**Aldehyde reductase YahK (yahK) in Escherichia coli**

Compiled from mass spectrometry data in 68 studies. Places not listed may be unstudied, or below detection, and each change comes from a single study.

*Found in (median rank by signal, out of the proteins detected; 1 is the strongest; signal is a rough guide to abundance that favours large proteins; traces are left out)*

biofilm: #150 of 2100 (2 studies, 86 to 220)
cultured cells (Escherichia coli with Escherichia phage hildybeyeler): #180 of 2400 (1 study)
cultured cells (Escherichia coli with Eggerthella lenta): #170 of 1300 (1 study)
cultured cells: #480 of 1600 (57 studies, middle half 240 to 680)
adhered cells: #510 of 1000 (1 study)
cultured cells (Escherichia coli with Piromyces finnis): #630 of 1600 (1 study)
cultured cells (Escherichia coli with Escherichia virus T7): #1200 of 2700 (1 study)

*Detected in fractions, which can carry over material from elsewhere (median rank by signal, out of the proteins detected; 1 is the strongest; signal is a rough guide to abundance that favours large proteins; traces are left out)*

cultured cells, soluble fraction: #180 of 2100 (1 study)
cultured cells, insoluble fraction: #280 of 2200 (1 study)
cultured cells, Tris-soluble fraction: #210 of 830 (1 study)
cultured cells, protein aggregates: #350 of 2400 (1 study)
cultured cells, 20S particles: #320 of 1100 (1 study)
culture medium (Escherichia phage lambda with Escherichia coli): #390 of 1500 (1 study)
cultured cells, soluble high molecular weight fraction: #460 of 1800 (1 study)

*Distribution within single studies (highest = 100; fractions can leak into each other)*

fractions of cultured cells: Tris-soluble fraction 100

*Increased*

nanopillar surface NW-850-5 vs smooth titanium control surface, in Escherichia coli K12 cells recovered from titanium discs after 24 h: 1.6× (n=3)
fur deletion vs wild type, anaerobic growth, in uropathogenic Escherichia coli CFT073 cells grown in MOPS glucose minimal medium: 2.2× (n=3)
lon E240K suppressor vs rnpA49 parent, both at 30 C, in Escherichia coli K-12 MG1655 cultures: 1.6× (n=2)
lon E240K suppressor vs rnpA49 parent, both at 40 C, in Escherichia coli K-12 MG1655 cultures: 1.4× (n=2)
argR deletion vs wild type, both in glucose plus casamino acids, in Escherichia coli BW25113 cells grown in M9 minimal medium: 1.5× (n=3)
Resc4 expression vs natural metC expression, in soluble fraction of E. coli delta metC cells grown in minimal medium to stationary phase: 2.5× (n=3)

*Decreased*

periplasmic hGH production (DsbA signal peptide) vs empty vector, in Escherichia coli W3110 Δrha cells carrying a rhamnose-inducible expression vector, grown in LB: quantified only in empty vector (n=3)
periplasmic hGH production (Hbp signal peptide) vs empty vector, in Escherichia coli W3110 Δrha cells carrying a rhamnose-inducible expression vector, grown in LB: 11× (n=3)
periplasmic hGH production (OmpA signal peptide) vs empty vector, in Escherichia coli W3110 Δrha cells carrying a rhamnose-inducible expression vector, grown in LB: 11× (n=3)
periplasmic hGH production (PhoA signal peptide) vs empty vector, in Escherichia coli W3110 Δrha cells carrying a rhamnose-inducible expression vector, grown in LB: 2.6× (n=3)
90 min outgrowth vs stationary phase (0 min), in Escherichia coli K-12 cells growing in LB: 2.1× (n=2)
miaA deletion vs wild type, in extraintestinal pathogenic Escherichia coli strain UTI89 grown in LB to mid-log phase: 3.2× (n=3)
relA spoT double mutant vs wild type, in Escherichia coli MG1655 cultures grown to mid-log phase: 3.4× (n=3)
hfq deletion vs wild type, in Escherichia coli K-12 MG1655 cells grown in Gutnick minimal medium and nitrogen-starved for 24 h: 5.2× (n=3)
tusA deletion vs wild type, in Escherichia coli BW25113 cells grown anaerobically in LB with nitrate: 5.1× (n=3)
mnmA deletion vs wild type, in Escherichia coli BW25113 cells grown anaerobically in LB with nitrate: 5× (n=3)
K4M-derived strains (cnFDH) vs K4e parent (psFDH), during mevalonate production, in formatotrophic engineered Escherichia coli strains carrying a mevalonate pathway plasmid, grown on formate and glucose: 2.8× (n=4)
K4M* strain vs K4e parental strain, during mevalonate production, in engineered formatotrophic Escherichia coli K4 strains carrying the mevalonate pathway plasmid: 1.9× (n=4)
evolved K4Me1 vs K4e parental strain, during mevalonate production, in engineered formatotrophic Escherichia coli K4 strains carrying the mevalonate pathway plasmid: 2.8× (n=4)
evolved K4Me2 vs K4e parental strain, during mevalonate production, in engineered formatotrophic Escherichia coli K4 strains carrying the mevalonate pathway plasmid: 4.7× (n=4)
K4M* strain vs K4e parental strain, in engineered formatotrophic Escherichia coli K4 strains: 2× (n=3); this study has 2 more such comparisons
glucose plus casamino acids vs glucose only, wild type, in Escherichia coli BW25113 cells grown in M9 minimal medium: 2.4× (n=3)
glucose plus casamino acids vs glucose only, argR deletion, in Escherichia coli BW25113 cells grown in M9 minimal medium: 1.8× (n=3)
glucose plus casamino acids vs glucose only, strain LY177, in Escherichia coli cells grown in M9 minimal medium: 2.6× (n=3)

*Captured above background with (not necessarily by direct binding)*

Ap3A photoaffinity probe vs control compound con-1, in streptavidin pull-downs from wild-type Escherichia coli cell lysate: quantified only in Ap3A probe (n=3)
Ap4A photoaffinity probe vs control compound con-1, in streptavidin pull-downs from wild-type Escherichia coli cell lysate: quantified only in Ap4A probe (n=3)
Resc4 pull-down vs column without bait, in soluble lysate of Escherichia coli on Ni-NTA columns: quantified only in Resc4 bait (n=2)

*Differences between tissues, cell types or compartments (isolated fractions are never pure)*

Tris/Triton X-100-soluble fraction vs Tris-soluble fraction, in Escherichia coli K-12 MG1655 cells grown in LB to early stationary phase: quantified only in Tris-soluble (n=3)